## Uncharacterized protein (PF3D7_1324100), Plasmodium falciparum

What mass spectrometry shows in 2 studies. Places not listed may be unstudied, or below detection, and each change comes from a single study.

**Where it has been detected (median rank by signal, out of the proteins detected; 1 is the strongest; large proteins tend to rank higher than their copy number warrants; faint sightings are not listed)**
- gametocytes  rank 2300 of 4300 (1 study)
- cultured cells  rank 2300 of 3600 (1 study)

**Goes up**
- GID2 knockout vs wild type — Plasmodium falciparum parasites in cultured human red blood cells, whole cell lysate — 1.9× (n=5)